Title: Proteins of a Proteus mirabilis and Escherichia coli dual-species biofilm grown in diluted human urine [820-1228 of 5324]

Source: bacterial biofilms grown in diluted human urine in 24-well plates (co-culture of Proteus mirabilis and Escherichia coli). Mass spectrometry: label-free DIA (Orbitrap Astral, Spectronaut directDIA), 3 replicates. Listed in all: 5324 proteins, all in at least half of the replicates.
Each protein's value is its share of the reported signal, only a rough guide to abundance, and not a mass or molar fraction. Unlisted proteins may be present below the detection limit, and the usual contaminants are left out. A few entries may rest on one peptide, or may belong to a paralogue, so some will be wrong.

820. WP_012368050.1, trifunctional transcriptional regulator/proline dehydrogenase/L-glutamate gamma-semialdehyde dehydrogenase — 260 ppm
821. WP_004244266.1, Cu(I)-responsive transcriptional regulator — 260 ppm
822. WP_000447529.1, 50S ribosomal protein L22 — 260 ppm
823. WP_000168305.1, single-stranded DNA-binding protein SSB1 — 260 ppm
824. WP_004244262.1, co-chaperone YbbN — 260 ppm
825. WP_012368589.1, SDR family oxidoreductase — 260 ppm
826. fbp, Fructose-1,6-bisphosphatase class 1 — 250 ppm
827. WP_001304801.1, phosphoglucomutase (alpha-D-glucose-1,6-bisphosphate-dependent) — 250 ppm
828. WP_000227926.1, bifunctional 3-hydroxydecanoyl-ACP dehydratase/trans-2-decenoyl-ACP isomerase — 250 ppm
829. WP_000789981.1, glucose-6-phosphate isomerase — 250 ppm
830. cysQ, 3'(2'),5'-bisphosphate nucleotidase CysQ from Escherichia coli — 250 ppm
831. WP_001107467.1, ATP-dependent zinc metalloprotease FtsH — 250 ppm
832. WP_004246873.1, OsmC family protein — 250 ppm
833. nanE, Putative N-acetylmannosamine-6-phosphate 2-epimerase — 250 ppm
834. WP_001151604.1, phosphoglycerate dehydrogenase — 250 ppm
835. WP_001305302.1, glycine cleavage system protein GcvH — 250 ppm
836. WP_012367651.1, uroepithelial cell adherence major pilin UcaA — 250 ppm
837. dxs, 1-deoxy-D-xylulose-5-phosphate synthase — 250 ppm
838. WP_012367715.1, chromosome partition protein MukB — 250 ppm
839. hldE, Bifunctional protein HldE — 250 ppm
840. mqo, Probable malate:quinone oxidoreductase — 250 ppm
841. WP_004246288.1, protease modulator HflC — 250 ppm
842. WP_000857856.1, isocitrate lyase — 250 ppm
843. WP_001044292.1, bifunctional glucose-1-phosphatase/inositol phosphatase — 250 ppm
844. pmfD, Chaperone protein PmfD — 250 ppm
845. murG, UDP-N-acetylglucosamine--N-acetylmuramyl-(pentapeptide) pyrophosphoryl-undecaprenol N-acetylglucosamine transferase — 250 ppm
846. WP_004245324.1, deaminated glutathione amidase — 250 ppm
847. WP_004247401.1, recombinase RecA — 250 ppm
848. WP_000979977.1, YmgD family protein — 250 ppm
849. WP_000494186.1, 50S ribosomal protein L25 — 250 ppm
850. WP_000331707.1, Fe-S cluster assembly scaffold IscU — 250 ppm
851. rlmE, Ribosomal RNA large subunit methyltransferase E — 240 ppm
852. WP_012368831.1, ribonuclease — 240 ppm
853. WP_004250735.1, mechanosensitive ion channel family protein — 240 ppm
854. WP_004247214.1, ribose ABC transporter substrate-binding protein RbsB — 240 ppm
855. kdsB, 3-deoxy-manno-octulosonate cytidylyltransferase — 240 ppm
856. nuoC, NADH-quinone oxidoreductase subunit C/D — 240 ppm
857. WP_004244764.1, bifunctional chorismate mutase/prephenate dehydratase — 240 ppm
858. WP_004243769.1, YfcZ/YiiS family protein — 240 ppm
859. WP_002364174.1, DNA-3-methyladenine glycosylase — 240 ppm
860. WP_000095707.1, acetate kinase — 240 ppm
861. WP_001109213.1, 3-deoxy-7-phosphoheptulonate synthase AroG — 240 ppm
862. panB, 3-methyl-2-oxobutanoate hydroxymethyltransferase — 240 ppm
863. tdh, L-threonine 3-dehydrogenase — 240 ppm
864. WP_000265946.1, galactofuranose ABC transporter substrate-binding protein YtfQ — 240 ppm
865. WP_001291788.1, glycine--tRNA ligase subunit beta — 240 ppm
866. WP_012367584.1, class 1b ribonucleoside-diphosphate reductase subunit beta — 240 ppm
867. rdgC, Recombination-associated protein RdgC — 240 ppm
868. WP_000039743.1 — 240 ppm
869. WP_004247112.1, cupin domain-containing protein — 240 ppm
870. WP_000246882.1, 30S ribosomal protein S2 — 240 ppm
871. WP_004245478.1, type I methionyl aminopeptidase — 240 ppm
872. pyrB, Aspartate carbamoyltransferase catalytic subunit — 240 ppm
873. WP_001157896.1, leucine--tRNA ligase — 240 ppm
874. WP_000963143.1, recombinase RecA — 240 ppm
875. WP_004244121.1, UDP-N-acetylmuramoyl-L-alanyl-D-glutamate--2,6-diaminopimelate ligase — 240 ppm
876. WP_000843866.1, glutamine ABC transporter substrate-binding protein GlnH — 240 ppm
877. WP_004247992.1, ribonuclease D — 240 ppm
878. WP_000003806.1, lysine--tRNA ligase — 240 ppm
879. WP_000057158.1, 3-phosphoserine/phosphohydroxythreonine transaminase — 240 ppm
880. WP_004246348.1, UDP-N-acetyl-D-mannosamine dehydrogenase — 240 ppm
881. leuB, 3-isopropylmalate dehydrogenase from Escherichia coli — 240 ppm
882. WP_004243496.1, FliC/FljB family flagellin — 240 ppm
883. WP_080008743.1 — 240 ppm
884. WP_000026784.1, (2,3-dihydroxybenzoyl)adenylate synthase EntE — 240 ppm
885. WP_001297966.1, ribose ABC transporter substrate-binding protein RbsB — 240 ppm
886. prmA, Ribosomal protein L11 methyltransferase — 240 ppm
887. WP_012368875.1, VirB10/TraB/TrbI family type IV secretion system protein — 230 ppm
888. WP_232464486.1 — 230 ppm
889. WP_004247073.1, PTS system regulator TmaR — 230 ppm
890. WP_012368132.1 — 230 ppm
891. glyQ, Glycine--tRNA ligase alpha subunit — 230 ppm
892. WP_000587750.1, ADP-glyceromanno-heptose 6-epimerase — 230 ppm
893. WP_000165543.1, tryptophan--tRNA ligase — 230 ppm
894. WP_004249670.1, ECA polysaccharide chain length modulation protein — 230 ppm
895. WP_000718995.1, UTP--glucose-1-phosphate uridylyltransferase GalU — 230 ppm
896. WP_004245452.1, envelope stress response activation lipoprotein NlpE — 230 ppm
897. WP_004248283.1, glycine cleavage system transcriptional repressor — 230 ppm
898. WP_000476478.1, phospholipid-binding protein MlaC — 230 ppm
899. WP_000948882.1, Fe-S cluster assembly ATPase SufC — 230 ppm
900. WP_001295326.1, lipoprotein — 230 ppm
901. WP_001350700.1, methionine--tRNA ligase — 230 ppm
902. WP_004246504.1, DNA topoisomerase (ATP-hydrolyzing) subunit B — 230 ppm
903. WP_012368315.1, pitrilysin — 230 ppm
904. WP_000628258.1, pyruvate:ferredoxin (flavodoxin) oxidoreductase — 230 ppm
905. WP_004245891.1, spermidine/putrescine ABC transporter ATP-binding protein PotA — 230 ppm
906. purH, Bifunctional purine biosynthesis protein PurH — 230 ppm
907. WP_004243816.1, outer membrane protein assembly factor BamB — 230 ppm
908. WP_004243046.1, type I DNA topoisomerase — 230 ppm
909. WP_000191372.1, ACP S-malonyltransferase — 230 ppm
910. WP_004246343.1, dTDP-4-amino-4,6-dideoxygalactose transaminase — 230 ppm
911. WP_004246872.1, cAMP-activated global transcriptional regulator CRP — 230 ppm
912. WP_004248538.1, oxidative stress defense protein — 230 ppm
913. WP_012367885.1, Slp family lipoprotein — 230 ppm
914. WP_004248708.1, Rcs stress response system protein RcsF — 230 ppm
915. WP_004242581.1, hexitol phosphatase HxpB — 220 ppm
916. WP_000235524.1, quinone oxidoreductase — 220 ppm
917. WP_000595547.1, capsule biosynthesis GfcC family protein — 220 ppm
918. asnA, Aspartate--ammonia ligase — 220 ppm
919. WP_223293380.1, insulinase family protein — 220 ppm
920. ispG, 4-hydroxy-3-methylbut-2-en-1-yl diphosphate synthase (flavodoxin) — 220 ppm
921. WP_001144202.1, threonine--tRNA ligase — 220 ppm
922. WP_000815365.1, ubiquinone-dependent pyruvate dehydrogenase — 220 ppm
923. WP_000007283.1, superoxide dismutase — 220 ppm
924. WP_002357986.1, DnaD domain protein — 220 ppm
925. WP_000312479.1, FtsH protease activity modulator HflK — 220 ppm
926. WP_000829801.1, GntR family transcriptional regulator — 220 ppm
927. lpoB, Penicillin-binding protein activator LpoB — 220 ppm
928. WP_004246537.1, formate dehydrogenase subunit beta — 220 ppm
929. WP_004242630.1, L-2-hydroxyglutarate oxidase — 220 ppm
930. WP_001295380.1, biosynthetic arginine decarboxylase — 220 ppm
931. WP_000003823.1, pyruvate dehydrogenase (acetyl-transferring), homodimeric type — 220 ppm
932. WP_012368046.1, aminodeoxychorismate synthase component 1 — 220 ppm
933. WP_004243134.1, Grx4 family monothiol glutaredoxin — 220 ppm
934. WP_000991370.1, acid-sensing system DNA-binding response regulator EvgA — 220 ppm
935. WP_004242825.1, Re/Si-specific NAD(P)(+) transhydrogenase subunit beta — 220 ppm
936. WP_004244298.1, carbamate kinase — 220 ppm
937. WP_001235263.1, succinate dehydrogenase iron-sulfur subunit SdhB — 220 ppm
938. WP_001295957.1, MysB family protein — 220 ppm
939. WP_012367686.1, molybdopterin molybdotransferase MoeA — 220 ppm
940. WP_004243892.1 — 220 ppm
941. WP_001018040.1, PhoH family protein — 220 ppm
942. WP_000022450.1, large-conductance mechanosensitive channel protein MscL — 220 ppm
943. WP_012368080.1 — 220 ppm
944. WP_000108624.1, 3-mercaptopyruvate sulfurtransferase — 220 ppm
945. WP_004246195.1, ornithine carbamoyltransferase — 220 ppm
946. WP_012368443.1 — 220 ppm
947. WP_004242536.1, DUF5339 domain-containing protein — 220 ppm
948. WP_012368321.1 — 220 ppm
949. WP_012368662.1, glycine C-acetyltransferase — 220 ppm
950. argA, Amino-acid acetyltransferase — 210 ppm
951. WP_000947159.1, magnesium/cobalt transporter CorA — 210 ppm
952. WP_016265865.1, ferric aerobactin receptor IutA — 210 ppm
953. WP_004245104.1, cytochrome o ubiquinol oxidase subunit III — 210 ppm
954. WP_004248955.1, protein CreA — 210 ppm
955. WP_000207680.1, argininosuccinate synthase — 210 ppm
956. WP_001199807.1, 1-deoxyxylulose-5-phosphate synthase YajO — 210 ppm
957. WP_000587933.1, alpha/beta hydrolase YcfP — 210 ppm
958. WP_012367556.1 — 210 ppm
959. WP_004243801.1, cysteine synthase CysM — 210 ppm
960. WP_004248170.1, linear amide C-N hydrolase — 210 ppm
961. WP_004244986.1, GTP diphosphokinase — 210 ppm
962. WP_012367999.1, DUF2594 family protein — 210 ppm
963. WP_004245385.1, cell division ATP-binding protein FtsE — 210 ppm
964. WP_004245304.1, LPS export ABC transporter ATP-binding protein — 210 ppm
965. WP_004244566.1, leucine-responsive transcriptional regulator Lrp — 210 ppm
966. WP_004245312.1, nucleoside diphosphate kinase regulator — 210 ppm
967. WP_012367681.1, 3-mercaptopyruvate sulfurtransferase — 210 ppm
968. WP_004247100.1, alpha/beta hydrolase YcfP — 210 ppm
969. WP_001295833.1, multidrug efflux RND transporter periplasmic adaptor subunit AcrA — 210 ppm
970. WP_001044024.1, ABC transporter ATP-binding protein — 210 ppm
971. WP_000480245.1, metal-dependent hydrolase — 210 ppm
972. WP_000045295.1, glutamate-1-semialdehyde 2,1-aminomutase — 210 ppm
973. WP_001177034.1, outer membrane protein assembly factor BamB — 210 ppm
974. WP_000555849.1, formyltetrahydrofolate deformylase — 210 ppm
975. gpmB, Probable phosphoglycerate mutase GpmB — 210 ppm
976. guaA, GMP synthase [glutamine-hydrolyzing] — 210 ppm
977. WP_000559273.1, YciK family oxidoreductase — 210 ppm
978. WP_004246855.1, FAD-dependent oxidoreductase — 210 ppm
979. WP_001075170.1, class 1a ribonucleoside-diphosphate reductase subunit alpha — 210 ppm
980. WP_004244302.1, hydrolase — 210 ppm
981. WP_004249100.1, dipeptide ABC transporter permease DppC — 210 ppm
982. WP_004247811.1, DNA-binding transcriptional regulator YeiE — 210 ppm
983. WP_001295883.1, peptidoglycan-associated lipoprotein Pal — 210 ppm
984. WP_004245715.1, DUF4156 domain-containing protein — 210 ppm
985. WP_001197646.1, glycogen synthase GlgA — 210 ppm
986. WP_000133524.1, aminopeptidase PepB — 210 ppm
987. WP_000428182.1, TonB-dependent receptor — 210 ppm
988. WP_004246629.1, ribulose-phosphate 3-epimerase — 210 ppm
989. carB, Carbamoyl phosphate synthase large chain from Escherichia coli — 210 ppm
990. WP_004249733.1, serine O-acetyltransferase — 210 ppm
991. purM, Phosphoribosylformylglycinamidine cyclo-ligase — 210 ppm
992. WP_000358960.1, 50S ribosomal protein L18 — 210 ppm
993. WP_004245878.1, fimbrial protein — 210 ppm
994. WP_004246221.1, efflux RND transporter periplasmic adaptor subunit — 210 ppm
995. folD, Bifunctional protein FolD — 210 ppm
996. WP_012367509.1 — 210 ppm
997. carA, Carbamoyl phosphate synthase small chain from Escherichia coli — 200 ppm
998. WP_004243179.1, hemin ABC transporter substrate-binding protein — 200 ppm
999. WP_004243451.1, lipid kinase YegS — 200 ppm
1000. WP_001157751.1, two-component system response regulator OmpR — 200 ppm
1001. WP_004249446.1, tellurium resistance membrane protein TerD — 200 ppm
1002. nusB, Transcription antitermination protein NusB — 200 ppm
1003. WP_004250754.1, peptide MFS transporter — 200 ppm
1004. WP_000210878.1, glutamine hydrolyzing CTP synthase — 200 ppm
1005. WP_004245216.1, SEL1-like repeat protein — 200 ppm
1006. cmk, Cytidylate kinase — 200 ppm
1007. WP_004249528.1, tyrosine-protein phosphatase — 200 ppm
1008. WP_004248868.1, succinate dehydrogenase/fumarate reductase iron-sulfur subunit — 200 ppm
1009. WP_000284050.1, D-sedoheptulose 7-phosphate isomerase — 200 ppm
1010. WP_000053414.1, galactokinase — 200 ppm
1011. WP_001295827.1, nucleoside-specific channel-forming protein Tsx — 200 ppm
1012. ghrB, Glyoxylate/hydroxypyruvate reductase B from Escherichia coli — 200 ppm
1013. WP_001044880.1, zinc ribbon-containing protein — 200 ppm
1014. WP_000762229.1, D-lactate dehydrogenase — 200 ppm
1015. WP_004245439.1, 5-oxoprolinase subunit PxpA — 200 ppm
1016. WP_000921791.1, protoheme IX biogenesis protein HemY — 200 ppm
1017. WP_004245250.1, LysR family transcriptional regulator — 200 ppm
1018. WP_012368688.1, elongation factor Tu — 200 ppm
1019. WP_000150543.1, PTS mannose transporter subunit IIAB — 200 ppm
1020. pyrI, Aspartate carbamoyltransferase regulatory chain — 200 ppm
1021. WP_232504902.1, S24 family peptidase — 200 ppm
1022. WP_000189743.1, ribose-5-phosphate isomerase RpiA — 200 ppm
1023. WP_000003071.1, lysine--tRNA ligase — 200 ppm
1024. WP_000105562.1, agmatinase — 200 ppm
1025. WP_004247342.1, Zn-dependent hydrolase — 200 ppm
1026. WP_004249705.1, bifunctional aspartate kinase/homoserine dehydrogenase II — 200 ppm
1027. WP_000007515.1, methylenetetrahydrofolate reductase — 200 ppm
1028. WP_004248583.1, metalloregulator ArsR/SmtB family transcription factor — 200 ppm
1029. WP_004244995.1, bifunctional glycosyl transferase/transpeptidase — 200 ppm
1030. WP_012368531.1 — 200 ppm
1031. ligA, DNA ligase — 200 ppm
1032. rpsF, Small ribosomal subunit protein bS6 — 200 ppm
1033. dnaJ, Chaperone protein DnaJ — 200 ppm
1034. WP_004246900.1, transcription termination/antitermination protein NusG — 200 ppm
1035. WP_000049213.1, NADPH-nitrite reductase large subunit — 200 ppm
1036. WP_004246851.1, DUF1090 domain-containing protein — 200 ppm
1037. WP_004248939.1, phage holin family protein — 200 ppm
1038. WP_001296289.1, IMP dehydrogenase — 200 ppm
1039. WP_004250030.1, methylenetetrahydrofolate reductase — 200 ppm
1040. WP_004248228.1, exodeoxyribonuclease III — 200 ppm
1041. WP_000985490.1, glycine betaine/L-proline ABC transporter ATP-binding protein ProV — 200 ppm
1042. WP_004253016.1, Obg family GTPase CgtA — 200 ppm
1043. WP_004242574.1, carboxy terminal-processing peptidase — 200 ppm
1044. WP_012601473.1, oligopeptide ABC transporter substrate-binding protein OppA — 200 ppm
1045. WP_000704419.1, ATP-binding protein — 200 ppm
1046. WP_001056384.1, L,D-transpeptidase — 200 ppm
1047. WP_012367502.1, ATP-dependent helicase HrpB — 200 ppm
1048. WP_000018588.1, phenylalanine--tRNA ligase subunit alpha — 200 ppm
1049. WP_004243737.1, aspartate-semialdehyde dehydrogenase — 200 ppm
1050. WP_004242658.1, redox-regulated ATPase YchF — 190 ppm
1051. WP_004246661.1, universal stress protein UspA — 190 ppm
1052. WP_001148484.1, MDR family oxidoreductase — 190 ppm
1053. pckA, Phosphoenolpyruvate carboxykinase (ATP) from Escherichia coli — 190 ppm
1054. WP_001276309.1, protein deglycase YajL — 190 ppm
1055. WP_012368119.1 — 190 ppm
1056. WP_000833175.1, hypothetical protein — 190 ppm
1057. WP_004243847.1, Fe-S cluster assembly scaffold IscU — 190 ppm
1058. WP_004247111.1, peptidase T — 190 ppm
1059. WP_001187819.1, arabinose ABC transporter ATP-binding protein AraG — 190 ppm
1060. WP_000450409.1, DUF496 family protein — 190 ppm
1061. WP_004245554.1, DNA topoisomerase IV subunit B — 190 ppm
1062. WP_012368834.1 — 190 ppm
1063. WP_004243160.1, cysteine desulfurase SufS — 190 ppm
1064. prfA, Peptide chain release factor 1 — 190 ppm
1065. WP_000077879.1, catalase HPII — 190 ppm
1066. WP_004249177.1, bifunctional O-acetylhomoserine aminocarboxypropyltransferase/cysteine synthase — 190 ppm
1067. hemE, Uroporphyrinogen decarboxylase — 190 ppm
1068. WP_000853753.1, class 1 fructose-bisphosphatase — 190 ppm
1069. WP_001091562.1, putative acyl-CoA thioester hydrolase — 190 ppm
1070. hslO, 33 kDa chaperonin — 190 ppm
1071. WP_004243055.1, 23S rRNA pseudouridine(2605) synthase RluB — 190 ppm
1072. WP_000817095.1, L,D-transpeptidase LdtE — 190 ppm
1073. WP_004246033.1, CNNM family magnesium/cobalt transport protein CorC — 190 ppm
1074. WP_012368236.1 — 190 ppm
1075. rpoZ, DNA-directed RNA polymerase subunit omega — 190 ppm
1076. dnaN, Beta sliding clamp — 190 ppm
1077. nfo, Probable endonuclease 4 — 190 ppm
1078. WP_004247807.1, elongation factor P-like protein YeiP — 190 ppm
1079. WP_021549257.1 — 190 ppm
1080. WP_012367745.1, 2,5-didehydrogluconate reductase DkgB — 190 ppm
1081. WP_004247313.1, ABC transporter substrate-binding protein — 190 ppm
1082. WP_012367519.1, TonB-dependent siderophore receptor — 190 ppm
1083. WP_012368035.1, arsenate reductase (glutaredoxin) — 190 ppm
1084. WP_000362388.1, deoxyribonuclease V — 190 ppm
1085. WP_012368460.1, lytic polysaccharide monooxygenase — 190 ppm
1086. WP_004244108.1, cell division protein FtsZ — 190 ppm
1087. WP_004249947.1, YicC/YloC family endoribonuclease — 190 ppm
1088. WP_012368106.1 — 190 ppm
1089. WP_001295500.1, protein YebF — 190 ppm
1090. WP_004246043.1, amino acid ABC transporter ATP-binding protein — 190 ppm
1091. WP_001295307.1, Tol-Pal system beta propeller repeat protein TolB — 190 ppm
1092. WP_004248870.1, glycerophosphodiester phosphodiesterase — 180 ppm
1093. WP_004243656.1, YgdI/YgdR family lipoprotein — 180 ppm
1094. WP_001298116.1, outer membrane protein OmpW — 180 ppm
1095. WP_012368373.1, dynamin family protein — 180 ppm
1096. WP_001298221.1, 6-phosphofructokinase II — 180 ppm
1097. WP_004245120.1, (2E,6E)-farnesyl diphosphate synthase — 180 ppm
1098. WP_041707155.1, DEAD/DEAH box helicase — 180 ppm
1099. WP_000131702.1, ferric iron uptake transcriptional regulator — 180 ppm
1100. WP_001232925.1, DNA-binding transcriptional regulator RtcR — 180 ppm
1101. WP_004245927.1, homoserine O-succinyltransferase — 180 ppm
1102. apt, Adenine phosphoribosyltransferase — 180 ppm
1103. WP_004245039.1, hypoxanthine phosphoribosyltransferase — 180 ppm
1104. WP_001296667.1, lysine decarboxylase CadA — 180 ppm
1105. npdA, NAD-dependent protein deacylase — 180 ppm
1106. WP_000133040.1, translation initiation factor IF-2 — 180 ppm
1107. fabZ, 3-hydroxyacyl-[acyl-carrier-protein] dehydratase FabZ — 180 ppm
1108. WP_012368774.1 — 180 ppm
1109. dapB, 4-hydroxy-tetrahydrodipicolinate reductase — 180 ppm
1110. WP_001313630.1, adenylate kinase — 180 ppm
1111. WP_004246075.1, glycine betaine/L-proline ABC transporter ATP-binding protein ProV — 180 ppm
1112. WP_000356797.1, DUF4132 domain-containing protein YehI — 180 ppm
1113. WP_004245668.1, phosphoserine phosphatase — 180 ppm
1114. WP_012367909.1 — 180 ppm
1115. WP_001290321.1, lysine-sensitive aspartokinase 3 — 180 ppm
1116. WP_306163061.1, murein hydrolase activator NlpD — 180 ppm
1117. WP_000444545.1, Xaa-Pro dipeptidase — 180 ppm
1118. WP_004250050.1, Tex family protein — 180 ppm
1119. WP_000016564.1, undecaprenyldiphospho-muramoylpentapeptide beta-N-acetylglucosaminyltransferase — 180 ppm
1120. hemL, Glutamate-1-semialdehyde 2,1-aminomutase — 180 ppm
1121. WP_004246819.1, bifunctional GTP diphosphokinase/guanosine-3',5'-bis pyrophosphate 3'-pyrophosphohydrolase — 180 ppm
1122. WP_012368818.1 — 180 ppm
1123. WP_012368868.1, VirB3 family type IV secretion system protein — 180 ppm
1124. WP_000247881.1, NADH-quinone oxidoreductase subunit C/D — 180 ppm
1125. WP_004246867.1, peptide deformylase — 180 ppm
1126. WP_004244244.1, ribosome-associated protein YbcJ — 180 ppm
1127. aroB, 3-dehydroquinate synthase — 180 ppm
1128. WP_012368829.1, MDR family oxidoreductase — 180 ppm
1129. WP_004246795.1, CsgG/HfaB family protein — 180 ppm
1130. WP_004248652.1, LPS O-antigen length regulator Wzz(fepE) — 180 ppm
1131. WP_004248565.1, peptidoglycan glycosyltransferase FtsI — 180 ppm
1132. gppA, Guanosine-5'-triphosphate,3'-diphosphate pyrophosphatase — 180 ppm
1133. WP_026090527.1, DUF493 family protein YbeD — 180 ppm
1134. WP_001052219.1, F0F1 ATP synthase subunit B — 180 ppm
1135. WP_004242778.1, long-chain-fatty-acid--CoA ligase FadD — 180 ppm
1136. WP_004244449.1, molybdenum-dependent transcriptional regulator — 180 ppm
1137. WP_000034825.1, transcription antiterminator/RNA stability regulator CspE — 180 ppm
1138. WP_004243254.1, formyltetrahydrofolate deformylase — 180 ppm
1139. WP_000140327.1, 30S ribosomal protein S1 — 180 ppm
1140. WP_004252560.1, protein deglycase YajL — 180 ppm
1141. WP_012367985.1 — 180 ppm
1142. WP_004246096.1, CDP-diacylglycerol--serine O-phosphatidyltransferase — 180 ppm
1143. WP_000737271.1, porin OmpC — 180 ppm
1144. WP_012368746.1 — 180 ppm
1145. WP_000753936.1, serine endoprotease DegP — 170 ppm
1146. WP_004245446.1, methionine ABC transporter ATP-binding protein MetN — 170 ppm
1147. WP_012367761.1 — 170 ppm
1148. WP_004246242.1, dihydropteroate synthase — 170 ppm
1149. WP_012367585.1 — 170 ppm
1150. WP_016265898.1, selenate/tellurate reductase subunit YnfF — 170 ppm
1151. WP_001149592.1, xylose isomerase — 170 ppm
1152. metAS, Homoserine O-succinyltransferase from Escherichia coli — 170 ppm
1153. WP_004246790.1, phosphate ABC transporter substrate-binding protein PstS — 170 ppm
1154. minC, Probable septum site-determining protein MinC — 170 ppm
1155. WP_001443145.1, arabinose ABC transporter substrate-binding protein AraF — 170 ppm
1156. WP_004245127.1, ribose operon transcriptional repressor RbsR — 170 ppm
1157. WP_000219193.1, ATP-dependent RNA helicase SrmB — 170 ppm
1158. WP_041707111.1 — 170 ppm
1159. WP_004244676.1, intermembrane transport protein PqiB — 170 ppm
1160. WP_026090407.1, FAD assembly factor SdhE — 170 ppm
1161. WP_000117881.1, asparagine--tRNA ligase — 170 ppm
1162. WP_041707114.1 — 170 ppm
1163. WP_012368326.1, glutathionylspermidine synthase family protein — 170 ppm
1164. WP_004249060.1, Der GTPase-activating protein YihI — 170 ppm
1165. ribB, 3,4-dihydroxy-2-butanone 4-phosphate synthase — 170 ppm
1166. WP_012367952.1 — 170 ppm
1167. WP_001092082.1, D-alanyl-D-alanine carboxypeptidase DacA — 170 ppm
1168. WP_004243502.1, hypothetical protein — 170 ppm
1169. WP_012368702.1, dTDP-glucose 4,6-dehydratase — 170 ppm
1170. WP_012368279.1 — 170 ppm
1171. WP_012368462.1 — 170 ppm
1172. WP_000139091.1, uroporphyrinogen-III C-methyltransferase — 170 ppm
1173. frdC, Fumarate reductase subunit C — 170 ppm
1174. WP_000376337.1, nucleoside permease NupC — 170 ppm
1175. WP_001296286.1, outer membrane protein assembly factor BamC — 170 ppm
1176. WP_001264710.1, bifunctional aspartate kinase/homoserine dehydrogenase I — 170 ppm
1177. WP_004246538.1, formate dehydrogenase cytochrome b556 subunit — 170 ppm
1178. WP_004247652.1, type VI secretion system contractile sheath large subunit — 170 ppm
1179. panC, Pantothenate synthetase from Escherichia coli — 170 ppm
1180. WP_000798871.1, radiation resistance protein YbgI — 170 ppm
1181. WP_012367972.1, TonB system transport protein TonB — 170 ppm
1182. WP_000263098.1, DNA-directed RNA polymerase subunit beta — 170 ppm
1183. WP_012368723.1 — 170 ppm
1184. WP_012368114.1 — 170 ppm
1185. WP_001266908.1, D-amino acid dehydrogenase — 170 ppm
1186. WP_002394769.1, amidohydrolase — 170 ppm
1187. WP_012368596.1, shikimate kinase AroK — 170 ppm
1188. WP_004242583.1, fructosamine kinase family protein — 170 ppm
1189. WP_000725344.1, thiol:disulfide interchange protein DsbA — 170 ppm
1190. WP_001217338.1, GMP reductase — 170 ppm
1191. WP_012368269.1 — 170 ppm
1192. WP_000475719.1, PTS glucose transporter subunit IIBC — 170 ppm
1193. WP_001258675.1, aspartate--tRNA ligase — 170 ppm
1194. WP_004244825.1, YggS family pyridoxal phosphate-dependent enzyme — 170 ppm
1195. WP_004244441.1, nicotinamide riboside transporter PnuC — 170 ppm
1196. WP_004246398.1, glycine betaine/L-proline transporter ProP — 170 ppm
1197. udk, Uridine kinase — 170 ppm
1198. WP_012367888.1, 2-hydroxyacid dehydrogenase — 170 ppm
1199. WP_012368667.1 — 170 ppm
1200. WP_000493948.1, riboflavin synthase — 170 ppm
1201. WP_001295593.1, universal stress protein UspF — 170 ppm
1202. WP_001298528.1, superoxide dismutase — 170 ppm
1203. WP_012368066.1, dihydroorotase — 170 ppm
1204. WP_012367690.1 — 170 ppm
1205. WP_000941942.1, pyrimidine/purine nucleoside phosphorylase — 170 ppm
1206. efeO, Iron uptake system component EfeO from Escherichia coli — 170 ppm
1207. WP_004245248.1, YqjK-like family protein — 170 ppm
1208. WP_000147339.1, type VI secretion system ATPase TssH — 170 ppm, found in 2 of 3
1209. WP_000114984.1, peptide deformylase — 170 ppm
1210. WP_004244530.1, SDR family oxidoreductase — 170 ppm
1211. WP_004246069.1, methylated-DNA--[protein]-cysteine S-methyltransferase — 170 ppm
1212. aroQ, 3-dehydroquinate dehydratase — 170 ppm
1213. WP_004246512.1, membrane protein insertase YidC — 160 ppm
1214. glmS, Glutamine--fructose-6-phosphate aminotransferase [isomerizing] from Escherichia coli — 160 ppm
1215. WP_012368819.1 — 160 ppm
1216. WP_014524976.1 — 160 ppm
1217. aspS, Aspartate--tRNA ligase — 160 ppm
1218. WP_012368126.1, alpha-2-macroglobulin — 160 ppm
1219. WP_004243144.1, cyclopropane fatty acyl phospholipid synthase — 160 ppm
1220. fmt, Methionyl-tRNA formyltransferase — 160 ppm
1221. WP_004249271.1, molecular chaperone — 160 ppm
1222. WP_001234311.1, Fe2+-enterobactin ABC transporter substrate-binding protein — 160 ppm
1223. fadR, Fatty acid metabolism regulator protein — 160 ppm
1224. WP_001245284.1, phage sensitivity protein DcrB — 160 ppm
1225. WP_000342651.1, NADP-dependent oxaloacetate-decarboxylating malate dehydrogenase — 160 ppm
1226. accD, Acetyl-coenzyme A carboxylase carboxyl transferase subunit beta from Escherichia coli — 160 ppm
1227. WP_004246710.1, ATP-binding cassette domain-containing protein — 160 ppm
1228. gshA, Glutamate--cysteine ligase — 160 ppm